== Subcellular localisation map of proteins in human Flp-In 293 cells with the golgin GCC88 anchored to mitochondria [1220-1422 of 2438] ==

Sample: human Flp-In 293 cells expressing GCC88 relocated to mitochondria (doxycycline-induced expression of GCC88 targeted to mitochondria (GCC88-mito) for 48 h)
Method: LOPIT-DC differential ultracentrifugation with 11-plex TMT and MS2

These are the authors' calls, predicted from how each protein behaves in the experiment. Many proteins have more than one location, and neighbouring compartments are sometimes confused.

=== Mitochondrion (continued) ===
NADH dehydrogenase [ubiquinone] iron-sulfur protein 4, mitochondrial (NDUFS4) [O43181]
NADH dehydrogenase [ubiquinone] iron-sulfur protein 5 (NDUFS5) [O43920]
NADH dehydrogenase [ubiquinone] iron-sulfur protein 6, mitochondrial (NDUFS6) [O75380]
NADH dehydrogenase [ubiquinone] iron-sulfur protein 7, mitochondrial (NDUFS7) [O75251]
NADH dehydrogenase [ubiquinone] iron-sulfur protein 8, mitochondrial (NDUFS8) [O00217]
NADH dehydrogenase [ubiquinone] flavoprotein 1, mitochondrial (NDUFV1) [P49821]
NADH dehydrogenase [ubiquinone] flavoprotein 2, mitochondrial (NDUFV2) [P19404]
Cysteine desulfurase (NFS1) [Q9Y697]
NFU1 iron-sulfur cluster scaffold homolog, mitochondrial (NFU1) [Q9UMS0]
Neugrin (NGRN) [Q9NPE2]
Protein NipSnap homolog 1 (NIPSNAP1) [Q9BPW8]
Protein NipSnap homolog 2 (NIPSNAP2) [O75323]
Protein NipSnap homolog 3A (NIPSNAP3A) [Q9UFN0] — UniProt gives cytoplasm and cytosol
Neurolysin, mitochondrial (NLN) [Q9BYT8]
NLR family member X1 (NLRX1) [Q86UT6]
Nucleoside diphosphate kinase, mitochondrial (NME4) [O00746]
Nucleoside diphosphate kinase 6 (NME6) [O75414]
NAD(P) transhydrogenase, mitochondrial (NNT) [Q13423]
Nitric oxide-associated protein 1 (NOA1) [Q8NC60]
5-cytosine rRNA methyltransferase NSUN4 (NSUN4) [Q96CB9]
Cytosolic 5'-nucleotidase 3A (NT5C3A) [Q9H0P0] — UniProt gives cytoplasm and endoplasmic reticulum
5'-nucleotidase domain-containing protein 2 (NT5DC2) [Q9H857] — UniProt gives cytoplasm
5'-nucleotidase domain-containing protein 3 (NT5DC3) [Q86UY8]
Iron-sulfur cluster transfer protein NUBPL (NUBPL) [Q8TB37]
Ornithine aminotransferase, mitochondrial (OAT) [P04181]
OCIA domain-containing protein 1 (OCIAD1) [Q9NX40] — UniProt gives endosome
OCIA domain-containing protein 2 (OCIAD2) [Q56VL3]
2-oxoglutarate dehydrogenase complex component E1 (OGDH) [Q02218]
Dynamin-like GTPase OPA1, mitochondrial (OPA1) [O60313]
Optic atrophy 3 protein (OPA3) [Q9H6K4]
tRNA N6-adenosine threonylcarbamoyltransferase, mitochondrial (OSGEPL1) [Q9H4B0]
Mitochondrial inner membrane protein OXA1L (OXA1L) [Q15070]
Succinyl-CoA:3-ketoacid coenzyme A transferase 1, mitochondrial (OXCT1) [P55809]
Oxidoreductase NAD-binding domain-containing protein 1 (OXNAD1) [Q96HP4]
3-oxoacyl-[acyl-carrier-protein] synthase, mitochondrial (OXSM) [Q9NWU1]
Mitochondrial import inner membrane translocase subunit TIM16 (PAM16) [Q9Y3D7]
Presenilin-associated rhomboid-like protein, mitochondrial (PARL) [Q9H300]
Probable proline--tRNA ligase, mitochondrial (PARS2) [Q7L3T8]
Pyruvate carboxylase, mitochondrial (PC) [P11498]
Phosphoenolpyruvate carboxykinase [GTP], mitochondrial (PCK2) [Q16822]
2',5'-phosphodiesterase 12 (PDE12) [Q6L8Q7]
Pyruvate dehydrogenase E1 component subunit alpha, somatic form, mitochondrial (PDHA1) [P08559]
Pyruvate dehydrogenase E1 component subunit beta, mitochondrial (PDHB) [P11177]
Pyruvate dehydrogenase protein X component, mitochondrial (PDHX) [O00330]
[Pyruvate dehydrogenase (acetyl-transferring)] kinase isozyme 1, mitochondrial (PDK1) [Q15118]
[Pyruvate dehydrogenase (acetyl-transferring)] kinase isozyme 2, mitochondrial (PDK2) [Q15119]
[Pyruvate dehydrogenase (acetyl-transferring)] kinase isozyme 3, mitochondrial (PDK3) [Q15120]
Pyruvate dehydrogenase phosphatase regulatory subunit, mitochondrial (PDPR) [Q8NCN5]
All trans-polyprenyl-diphosphate synthase PDSS2 (PDSS2) [Q86YH6]
Phosphatidylserine decarboxylase proenzyme, mitochondrial (PISD) [Q9UG56]
Presequence protease, mitochondrial (PITRM1) [Q5JRX3]
Plasminogen receptor (KT) (PLGRKT) [Q9HBL7] — UniProt gives cell membrane
Mitochondrial-processing peptidase subunit alpha (PMPCA) [Q10713]
Mitochondrial-processing peptidase subunit beta (PMPCB) [O75439]
Polyribonucleotide nucleotidyltransferase 1, mitochondrial (PNPT1) [Q8TCS8]
Polymerase delta-interacting protein 2 (POLDIP2) [Q9Y2S7]
DNA polymerase subunit gamma-1 (POLG) [P54098]
DNA-directed RNA polymerase, mitochondrial (POLRMT) [O00411]
Inorganic pyrophosphatase 2, mitochondrial (PPA2) [Q9H2U2]
Peptidyl-prolyl cis-trans isomerase F, mitochondrial (PPIF) [P30405]
Protoporphyrinogen oxidase (PPOX) [P50336]
Peroxiredoxin-5, mitochondrial (PRDX5) [P30044]
Prolyl endopeptidase-like (PREPL) [Q4J6C6] — UniProt gives cytoplasm and cytosol
Mitochondrial ribonuclease P catalytic subunit (PRORP) [O15091]
Pentatricopeptide repeat-containing protein 1, mitochondrial (PTCD1) [O75127]
Pentatricopeptide repeat-containing protein 2, mitochondrial (PTCD2) [Q8WV60]
Small ribosomal subunit protein mS39 (PTCD3) [Q96EY7]
Prostaglandin E synthase 2 (PTGES2) [Q9H7Z7] — UniProt gives Golgi and cytoplasm
Phosphatidylglycerophosphatase and protein-tyrosine phosphatase 1 (PTPMT1) [Q8WUK0]
Pseudouridylate synthase 1 homolog (PUS1) [Q9Y606]
tRNA pseudouridine synthase-like 1 (PUSL1) [Q8N0Z8]
Pyrroline-5-carboxylate reductase 2 (PYCR2) [Q96C36]
Glutamyl-tRNA(Gln) amidotransferase subunit A, mitochondrial (QRSL1) [Q9H0R6]
Probable arginine--tRNA ligase, mitochondrial (RARS2) [Q5T160]
RCC1-like G exchanging factor-like protein (RCC1L) [Q96I51]
Retinol dehydrogenase 13 (RDH13) [Q8NBN7]
Mitochondrial Rho GTPase 1 (RHOT1) [Q8IXI2]
Mitochondrial Rho GTPase 2 (RHOT2) [Q8IXI1]
2-iminobutanoate/2-iminopropanoate deaminase (RIDA) [P52758]
Regulator of microtubule dynamics protein 1 (RMDN1) [Q96DB5] — UniProt gives cytoplasm and cytoskeleton
Regulator of microtubule dynamics protein 3 (RMDN3) [Q96TC7]
Required for meiotic nuclear division protein 1 homolog (RMND1) [Q9NWS8]
Reactive oxygen species modulator 1 (ROMO1) [P60602]
Mitochondrial mRNA pseudouridine synthase RPUSD3 (RPUSD3) [Q6P087]
Pseudouridylate synthase RPUSD4, mitochondrial (RPUSD4) [Q96CM3]
NAD(P)H oxidoreductase RTN4IP1, mitochondrial (RTN4IP1) [Q8WWV3]
Sorting and assembly machinery component 50 homolog (SAMM50) [Q9Y512]
Serine--tRNA ligase, mitochondrial (SARS2) [Q9NP81]
Protein SCO1 homolog, mitochondrial (SCO1) [O75880]
Protein SCO2 homolog, mitochondrial (SCO2) [O43819]
Succinate dehydrogenase [ubiquinone] flavoprotein subunit, mitochondrial (SDHA) [P31040]
Succinate dehydrogenase assembly factor 3, mitochondrial (SDHAF3) [Q9NRP4]
Succinate dehydrogenase assembly factor 4, mitochondrial (SDHAF4) [Q5VUM1]
Succinate dehydrogenase [ubiquinone] iron-sulfur subunit, mitochondrial (SDHB) [P21912]
Succinate dehydrogenase cytochrome b560 subunit, mitochondrial (SDHC) [Q99643]
Epimerase family protein SDR39U1 (SDR39U1) [Q9NRG7]
Sideroflexin-1 (SFXN1) [Q9H9B4]
Sideroflexin-2 (SFXN2) [Q96NB2]
Sideroflexin-3 (SFXN3) [Q9BWM7]
Sideroflexin-4 (SFXN4) [Q6P4A7]
NAD-dependent protein deacetylase sirtuin-3, mitochondrial (SIRT3) [Q9NTG7]
NAD-dependent protein deacylase sirtuin-5, mitochondrial (SIRT5) [Q9NXA8]
Tricarboxylate transport protein, mitochondrial (SLC25A1) [P53007]
Mitochondrial dicarboxylate carrier (SLC25A10) [Q9UBX3]
Mitochondrial 2-oxoglutarate/malate carrier protein (SLC25A11) [Q02978]
Electrogenic aspartate/glutamate antiporter SLC25A12, mitochondrial (SLC25A12) [O75746]
Mitochondrial ornithine transporter 1 (SLC25A15) [Q9Y619]
Mitochondrial thiamine pyrophosphate carrier (SLC25A19) [Q9HC21]
Mitochondrial carnitine/acylcarnitine carrier protein (SLC25A20) [O43772]
Mitochondrial 2-oxodicarboxylate carrier (SLC25A21) [Q9BQT8]
Mitochondrial glutamate carrier 1 (SLC25A22) [Q9H936]
Mitochondrial adenyl nucleotide antiporter SLC25A24 (SLC25A24) [Q6NUK1]
Kidney mitochondrial carrier protein 1 (SLC25A30) [Q5SVS4]
Solute carrier family 25 member 32 (SLC25A32) [Q9H2D1]
Solute carrier family 25 member 33 (SLC25A33) [Q9BSK2]
Proton-coupled zinc antiporter SLC30A9, mitochondrial (SLC30A9) [Q6PML9]
SLC35A4 upstream open reading frame protein (SLC35A4) [L0R6Q1]
Small integral membrane protein 12 (SMIM12) [Q96EX1] — UniProt gives membrane
Small integral membrane protein 20 (SMIM20) [Q8N5G0]
Superoxide dismutase [Mn], mitochondrial (SOD2) [P04179]
Mitochondrial inner membrane m-AAA protease component paraplegin (SPG7) [Q9UQ90]
SPRY domain-containing protein 4 (SPRYD4) [Q8WW59]
Sulfide:quinone oxidoreductase, mitochondrial (SQOR) [Q9Y6N5]
Single-stranded DNA-binding protein, mitochondrial (SSBP1) [Q04837]
StAR-related lipid transfer protein 7, mitochondrial (STARD7) [Q9NQZ5]
Stomatin-like protein 2, mitochondrial (STOML2) [Q9UJZ1]
Succinate--CoA ligase [ADP-forming] subunit beta, mitochondrial (SUCLA2) [Q9P2R7]
Succinate--CoA ligase [ADP/GDP-forming] subunit alpha, mitochondrial (SUCLG1) [P53597]
Succinate--CoA ligase [GDP-forming] subunit beta, mitochondrial (SUCLG2) [Q96I99]
Sulfite oxidase, mitochondrial (SUOX) [P51687]
ATP-dependent RNA helicase SUPV3L1, mitochondrial (SUPV3L1) [Q8IYB8]
Surfeit locus protein 1 (SURF1) [Q15526]
Synaptojanin-2-binding protein (SYNJ2BP) [P57105]
Translational activator of cytochrome c oxidase 1 (TACO1) [Q9BSH4]
Phosphatidate cytidylyltransferase, mitochondrial (TAMM41) [Q96BW9]
Threonine--tRNA ligase, mitochondrial (TARS2) [Q9BW92]
FAST kinase domain-containing protein 4 (TBRG4) [Q969Z0]
Tudor and KH domain-containing protein (TDRKH) [Q9Y2W6]
Transcription elongation factor, mitochondrial (TEFM) [Q96QE5]
Transcription factor A, mitochondrial (TFAM) [Q00059]
Dimethyladenosine transferase 1, mitochondrial (TFB1M) [Q8WVM0]
Dimethyladenosine transferase 2, mitochondrial (TFB2M) [Q9H5Q4]
Acyl-coenzyme A thioesterase THEM4 (THEM4) [Q5T1C6]
Threonine synthase-like 1 (THNSL1) [Q8IYQ7]
Mitochondrial import inner membrane translocase subunit Tim10 (TIMM10) [P62072]
Mitochondrial import inner membrane translocase subunit Tim10 B (TIMM10B) [Q9Y5J6]
Mitochondrial import inner membrane translocase subunit Tim13 (TIMM13) [Q9Y5L4]
Mitochondrial import inner membrane translocase subunit Tim17-A (TIMM17A) [Q99595]
Mitochondrial import inner membrane translocase subunit Tim17-B (TIMM17B) [O60830]
Mitochondrial import inner membrane translocase subunit Tim21 (TIMM21) [Q9BVV7]
Mitochondrial import inner membrane translocase subunit Tim22 (TIMM22) [Q9Y584]
Mitochondrial import inner membrane translocase subunit Tim23 (TIMM23) [O14925]
Mitochondrial import inner membrane translocase subunit TIM44 (TIMM44) [O43615]
Mitochondrial import inner membrane translocase subunit TIM50 (TIMM50) [Q3ZCQ8]
Mitochondrial import inner membrane translocase subunit Tim8 A (TIMM8A) [O60220]
Mitochondrial import inner membrane translocase subunit Tim8 B (TIMM8B) [Q9Y5J9]
Mitochondrial import inner membrane translocase subunit Tim9 (TIMM9) [Q9Y5J7]
Complex I assembly factor TIMMDC1, mitochondrial (TIMMDC1) [Q9NPL8]
Transmembrane protein 11, mitochondrial (TMEM11) [P17152]
Transmembrane protein 126A (TMEM126A) [Q9H061]
Complex I assembly factor TMEM126B, mitochondrial (TMEM126B) [Q8IUX1]
Transmembrane protein 160 (TMEM160) [Q9NX00]
Transmembrane protein 223 (TMEM223) [A0PJW6]
Transmembrane protein 65 (TMEM65) [Q6PI78]
Transmembrane protein 70, mitochondrial (TMEM70) [Q9BUB7]
Trimethyllysine dioxygenase, mitochondrial (TMLHE) [Q9NVH6]
Mitochondrial import receptor subunit TOM20 homolog (TOMM20) [Q15388]
Mitochondrial import receptor subunit TOM22 homolog (TOMM22) [Q9NS69]
Mitochondrial import receptor subunit TOM40 homolog (TOMM40) [O96008]
Mitochondrial import receptor subunit TOM40B (TOMM40L) [Q969M1]
Mitochondrial import receptor subunit TOM5 homolog (TOMM5) [Q8N4H5]
Mitochondrial import receptor subunit TOM6 homolog (TOMM6) [Q96B49]
Mitochondrial import receptor subunit TOM70 (TOMM70) [O94826]
DNA topoisomerase I, mitochondrial (TOP1MT) [Q969P6]
TraB domain-containing protein (TRABD) [Q9H4I3]
Heat shock protein 75 kDa, mitochondrial (TRAP1) [Q12931]
TP53-regulated inhibitor of apoptosis 1 (TRIAP1) [O43715]
tRNA methyltransferase 10 homolog C (TRMT10C) [Q7L0Y3]
Mitochondrial tRNA-specific 2-thiouridylase 1 (TRMU) [O75648]
CCA tRNA nucleotidyltransferase 1, mitochondrial (TRNT1) [Q96Q11]
Pseudouridylate synthase TRUB2, mitochondrial (TRUB2) [O95900]
Elongation factor Ts, mitochondrial (TSFM) [P43897]
Thiosulfate sulfurtransferase (TST) [Q16762]
Tetratricopeptide repeat protein 19, mitochondrial (TTC19) [Q6DKK2]
Elongation factor Tu, mitochondrial (TUFM) [P49411]
Twinkle mtDNA helicase (TWNK) [Q96RR1]
Thioredoxin, mitochondrial (TXN2) [Q99757]
Thioredoxin reductase 2, mitochondrial (TXNRD2) [Q9NNW7]
Ubiquinol-cytochrome c reductase complex assembly factor 1 (UQCC1) [Q9NVA1]
Ubiquinol-cytochrome c reductase complex assembly factor 2 (UQCC2) [Q9BRT2]
Ubiquinol-cytochrome c reductase complex assembly factor 4 (UQCC4) [Q4G0I0]
Ubiquinol-cytochrome c reductase complex assembly factor 6 (UQCC6) [Q69YU5]
Cytochrome b-c1 complex subunit 9 (UQCR10) [Q9UDW1]
Cytochrome b-c1 complex subunit 10 (UQCR11) [O14957]
Cytochrome b-c1 complex subunit 7 (UQCRB) [P14927]
Cytochrome b-c1 complex subunit 1, mitochondrial (UQCRC1) [P31930]
Cytochrome b-c1 complex subunit 2, mitochondrial (UQCRC2) [P22695]
Cytochrome b-c1 complex subunit Rieske, mitochondrial (UQCRFS1) [P47985]
Cytochrome b-c1 complex subunit 6, mitochondrial (UQCRH) [P07919]
Cytochrome b-c1 complex subunit 8 (UQCRQ) [O14949]
Ubiquitin carboxyl-terminal hydrolase 30 (USP30) [Q70CQ3]
Valine--tRNA ligase, mitochondrial (VARS2) [Q5ST30]
Non-selective voltage-gated ion channel VDAC1 (VDAC1) [P21796]